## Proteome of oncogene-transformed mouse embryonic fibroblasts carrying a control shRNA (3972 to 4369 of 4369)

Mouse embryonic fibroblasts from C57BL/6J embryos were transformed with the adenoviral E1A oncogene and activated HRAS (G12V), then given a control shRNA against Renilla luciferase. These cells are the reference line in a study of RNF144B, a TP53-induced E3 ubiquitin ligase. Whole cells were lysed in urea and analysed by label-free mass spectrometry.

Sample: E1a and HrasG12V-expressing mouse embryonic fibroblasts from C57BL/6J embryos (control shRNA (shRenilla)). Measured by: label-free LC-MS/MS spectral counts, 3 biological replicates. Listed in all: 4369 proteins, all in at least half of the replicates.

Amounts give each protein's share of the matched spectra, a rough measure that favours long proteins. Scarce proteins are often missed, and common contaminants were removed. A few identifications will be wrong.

Wdr47: 36 ppm; Pias4: 36 ppm; Nuf2: 36 ppm; Coq9: 36 ppm; Emc7: 36 ppm; Stx3: 36 ppm; Slmap: 36 ppm; Otud5: 36 ppm; Rbm34: 36 ppm; Ltbp3: 36 ppm; Eif1ad: 36 ppm; Wdr70: 36 ppm; Rnf126: 36 ppm; Abt1: 36 ppm; Mrps2: 36 ppm; Cnot8: 36 ppm; Gadd45gip1: 36 ppm; Med22: 36 ppm; Kank2: 36 ppm; Znf385a: 36 ppm; Trappc6b: 36 ppm.
Syf2: 36 ppm; Dnajc5: 36 ppm; Ubap1: 36 ppm; Rnf113a2: 36 ppm; Slc35f6: 36 ppm; Gorasp1: 36 ppm; Mrps16: 36 ppm; Alg2: 36 ppm; Bloc1s6: 36 ppm; S100a13: 36 ppm; Unk: 36 ppm; Rangrf: 36 ppm; Mrpl16: 36 ppm; Rab11fip1: 36 ppm; Commd6: 36 ppm; Comtd1: 36 ppm; Ddx50: 36 ppm; B4galt1: 36 ppm; Mcts2: 36 ppm; Yipf6: 36 ppm; Sumf1: 36 ppm.
Uaca: 36 ppm; Fmnl3: 36 ppm; Ciao2a: 36 ppm; Stat5b: 36 ppm; Washc3: 36 ppm; Cx3cl1: 36 ppm; Usp16: 36 ppm; Igf2: 36 ppm; Eri1: 36 ppm; Coprs: 36 ppm; Abcb7: 36 ppm; 1810009N02Rik: 36 ppm; Gng12: 36 ppm; Aldoc: 36 ppm; Usp32: 36 ppm; Scarb2: 36 ppm; Dctd: 36 ppm; Dsn1: 36 ppm; Timm23: 36 ppm; Gtf3c5: 36 ppm; Bid: 36 ppm.
Cox17: 36 ppm; Fbxw11: 36 ppm; Reep5: 36 ppm; Arap2: 36 ppm; Msi2: 36 ppm; Ccdc6: 36 ppm; Ube2f: 36 ppm; Wdr44: 36 ppm; Myd88: 36 ppm; Cdk5rap2: 36 ppm; Lipa: 36 ppm; Kif1c: 36 ppm; Mrpl58: 36 ppm; Commd1: 36 ppm; Pole3: 36 ppm; Nadk2: 36 ppm; Mrpl1: 36 ppm; Setd2: 36 ppm; Polr3d: 36 ppm; Podxl: 36 ppm; Sptlc1: 36 ppm.
Cwf19l2: 36 ppm; Yif1b: 36 ppm; Wdr5: 36 ppm; Lrrc41: 36 ppm; Nradd: 36 ppm; Wdr76: 35 ppm; Tmem9b: 35 ppm; Mrpl2: 35 ppm; Ssbp1: 35 ppm; Rap2c: 35 ppm; Ect2: 35 ppm; Optn: 27 ppm; Fem1b: 27 ppm; Gpc1: 27 ppm; Zfand5: 27 ppm; Fhip1b: 27 ppm; Gpalpp1: 27 ppm; Mgat5: 27 ppm; Wbp4: 27 ppm; Nat9: 27 ppm; Irs2: 27 ppm.
Rgs12: 27 ppm; Cdk13: 27 ppm; Rabac1: 27 ppm; Fam118b: 27 ppm; Agl: 27 ppm; Nudt1: 27 ppm; Spryd7: 27 ppm; Golm2: 27 ppm; Parp2: 27 ppm; Sorbs1: 27 ppm; Zfyve26: 27 ppm; Mzt2: 27 ppm; Med8: 27 ppm; Fcf1: 27 ppm; Ttpal: 27 ppm; Baiap2l1: 27 ppm; Ntan1: 27 ppm; Fam32a: 27 ppm; Ralgapb: 27 ppm; Rab27a: 27 ppm; Zftraf1: 27 ppm.
Chmp1b2: 27 ppm; Gga3: 27 ppm; Ap3s2: 27 ppm; Tbc1d2b: 27 ppm; Gltp: 27 ppm; Amfr: 27 ppm; Mettl27: 27 ppm; Adam9: 27 ppm; Brd7: 27 ppm; Ptpn14: 27 ppm; Abhd12: 27 ppm; Mindy1: 27 ppm; Nr2f2: 27 ppm; St14: 27 ppm; Gpx8: 27 ppm; Septin10: 27 ppm; Slc39a7: 27 ppm; Samd4b: 27 ppm; Mrpl20: 27 ppm; Coa6: 27 ppm; Arid4b: 27 ppm.
Ech1: 27 ppm; Rnf121: 27 ppm; Mrpl48: 27 ppm; Nkapd1: 27 ppm; Adamts7: 27 ppm; Cept1: 27 ppm; Fsd1: 27 ppm; Tm2d2: 27 ppm; Trim27: 27 ppm; Srfbp1: 27 ppm; Osbpl10: 27 ppm; Nsmce4a: 27 ppm; Bri3bp: 27 ppm; Dhcr7: 27 ppm; Rnaseh2c: 27 ppm; Arhgap10: 27 ppm; Nmi: 27 ppm; Nfat5: 27 ppm; Mrpl53: 27 ppm; H2bu2: 27 ppm; Cds2: 27 ppm.
Rab3a: 27 ppm; Armcx3: 27 ppm; Abhd14b: 27 ppm; Cnp: 27 ppm; Xylb: 27 ppm; Mapkapk3: 27 ppm; Hsf3: 27 ppm; Ptrhd1: 27 ppm; Nipsnap2: 27 ppm; Crtc2: 27 ppm; Nhlrc3: 27 ppm; Mrps17: 27 ppm; Pus7l: 27 ppm; Mmgt1: 27 ppm; Commd5: 27 ppm; Slc35b2: 27 ppm; Xiap: 27 ppm; Mocs3: 27 ppm; High mobility group protein HMG-I/HMG-Y (Q3TVP0): 27 ppm; Mrfap1: 27 ppm; Pcdh7: 27 ppm.
Amy1: 27 ppm; Kifc5b: 27 ppm; Snupn: 27 ppm; Dyrk1a: 27 ppm; Mtmr3: 27 ppm; Ankrd44: 27 ppm; Man1a2: 27 ppm; Sdsl: 27 ppm; Copz2: 27 ppm; Arl6ip4: 27 ppm; Cdh2: 27 ppm; Foxk2: 27 ppm; Pfkfb3: 27 ppm; Srpk2: 27 ppm; Nhsl3: 27 ppm; Fkbp14: 27 ppm; Galnt3: 27 ppm; Ddrgk1: 27 ppm; Katnip: 27 ppm; Vps37a: 27 ppm; Med21: 27 ppm.
Acadsb: 27 ppm; Gm45861: 27 ppm; Evi5: 27 ppm; Pros1: 27 ppm; Neurl4: 27 ppm; Uxt: 27 ppm; Ska2: 27 ppm; Mars2: 27 ppm; Map2: 27 ppm; Plekhf1: 27 ppm; Polr3b: 27 ppm; Iah1: 27 ppm; Ndst1: 27 ppm; Sco1: 27 ppm; Dmap1: 27 ppm; Shq1: 27 ppm; Arl14ep: 27 ppm; Anapc10: 27 ppm; Cd276: 27 ppm; Dnajc24: 27 ppm; Gigyf1: 27 ppm.
Atxn7l3b: 27 ppm; Tp53: 27 ppm; Rab32: 27 ppm; Agpat3: 27 ppm; Dhx37: 27 ppm; Uckl1: 27 ppm; Stk38l: 27 ppm; Lcat: 27 ppm; Nexmif: 27 ppm; Shc1: 27 ppm; Ssna1: 27 ppm; Afap1l1: 27 ppm; Bend3: 27 ppm; Glul: 27 ppm; Sac3d1: 27 ppm; Zmym2: 27 ppm; Cfap298: 27 ppm; Tfcp2: 27 ppm; Gm6793: 27 ppm; P3h4: 27 ppm; Mpg: 27 ppm.
Dlg3: 27 ppm; Nedd8: 27 ppm; Fam20b: 27 ppm; Hsd17b7: 27 ppm; Mcm3ap: 27 ppm; Stxbp5: 27 ppm; Usp48: 27 ppm; Plekha5: 27 ppm; Fignl1: 27 ppm; Nkapl: 27 ppm; Tmem59: 27 ppm; Rp2: 27 ppm; Alg5: 27 ppm; Prpf18: 27 ppm; Txn2: 27 ppm; Mecr: 27 ppm; Atp5mf: 27 ppm; Fra10ac1: 27 ppm; Gorab: 27 ppm; Ergic2: 27 ppm; Wdr90: 27 ppm.
Nipsnap3b: 27 ppm; Xpnpep3: 27 ppm; Mitochondrial protein C2orf69 homolog (Q9D9H8): 27 ppm; Gstt3: 27 ppm; Aktip: 27 ppm; Rc3h1: 27 ppm; Klhdc2: 27 ppm; Praf2: 27 ppm; Ube2v1: 27 ppm; Acap2: 27 ppm; Cox7a2: 27 ppm; Txndc15: 27 ppm; Man2b2: 27 ppm; Med7: 27 ppm; Prkacb: 27 ppm; Tubb1: 27 ppm; Med10: 27 ppm; Cd68: 27 ppm; Brap: 27 ppm; Dad1: 27 ppm; Baz1a: 27 ppm.
Creld1: 27 ppm; Rpp40: 27 ppm; Syne3: 27 ppm; Mcrip2: 27 ppm; Zfc3h1: 27 ppm; Terf2ip: 27 ppm; Dph1: 27 ppm; Polr3h: 27 ppm; Mrps11: 27 ppm; Cdt1: 27 ppm; Esx1: 27 ppm; Tmem109: 27 ppm; Bccip: 27 ppm; Pard3: 27 ppm; Sh3pxd2a: 27 ppm; Mrps15: 27 ppm; Tcf3: 27 ppm; Polr2d: 27 ppm; Borcs5: 27 ppm; Tfe3: 27 ppm; Coro7: 27 ppm.
Trappc13: 27 ppm; Golph3l: 27 ppm; Abl2: 27 ppm; Herc4: 27 ppm; Ss18: 27 ppm; Brd3: 27 ppm; Rasa3: 27 ppm; Mrpl28: 27 ppm; Senp1: 27 ppm; Pfkfb1: 27 ppm; Nsd2: 27 ppm; Gatm: 27 ppm; Uqcr10: 27 ppm; UPF0488 protein C8orf33 homolog (Q3U6N9): 27 ppm; Dalrd3: 27 ppm; Inpp5f: 27 ppm; Pdia5: 27 ppm; Ccnb2: 27 ppm; Mrpl21: 27 ppm; Aen: 27 ppm; Rftn1: 27 ppm.
Ankrd50: 27 ppm; Postn: 27 ppm; Mrps14: 27 ppm; Fez2: 27 ppm; Sgpp1: 27 ppm; Rab3b: 27 ppm; Mrtfb: 27 ppm; Agpat4: 27 ppm; Mapkap1: 27 ppm; Rnf14: 27 ppm; Bub1: 27 ppm; Lrrk2: 27 ppm; Use1: 27 ppm; Dock5: 27 ppm; Trabd: 27 ppm; Dusp4: 27 ppm; Hdac3: 27 ppm; Axl: 27 ppm; Pir: 27 ppm; Ndufs5: 27 ppm; Ctdspl2: 27 ppm.
Csnk1e: 27 ppm; Rabgap1l: 27 ppm; Tmem115: 27 ppm; Emc10: 27 ppm; Micos10: 27 ppm; Supt7l: 27 ppm; Pip4p2: 27 ppm; Yif1a: 27 ppm; Armc10: 27 ppm; Nck2: 27 ppm; Syne2: 27 ppm; Mrpl22: 27 ppm; Tdrd3: 27 ppm; Trim11: 27 ppm; Ttl: 27 ppm; Echdc1: 27 ppm; Znf687: 27 ppm; Sqor: 27 ppm; Phf23: 27 ppm; Arhgap12: 27 ppm; Bcl10: 27 ppm.
Pten: 27 ppm; Zfand1: 27 ppm; Spc24: 27 ppm; Rars2: 27 ppm; Cdh6: 27 ppm; Akt2: 27 ppm; Slc5a3: 27 ppm; Magi1: 27 ppm; Nudt16: 27 ppm; Ankrd46: 27 ppm; Srbd1: 27 ppm; Clip2: 27 ppm; Golt1b: 27 ppm; Tex264: 27 ppm; Sccpdh: 27 ppm; Rpp38: 27 ppm; P2rx1: 27 ppm; Cd109: 27 ppm; Fpgs: 27 ppm; Taf10: 27 ppm.